**Homo sapiens A0A1P7ZIM8 LMO7b**

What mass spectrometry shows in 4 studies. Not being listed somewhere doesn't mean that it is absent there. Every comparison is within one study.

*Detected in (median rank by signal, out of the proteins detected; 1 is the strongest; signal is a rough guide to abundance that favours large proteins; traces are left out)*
  coronary artery smooth muscle cells; #240 of 3600 (2 studies, 190 to 300)
  gingival fibroblasts (Homo sapiens with Human alphaherpesvirus 1); #1000 of 5200 (1 study)
  HMC3 cells; #2600 of 8200 (1 study)
  HEK293T cells; #5000 of 8100 (1 study)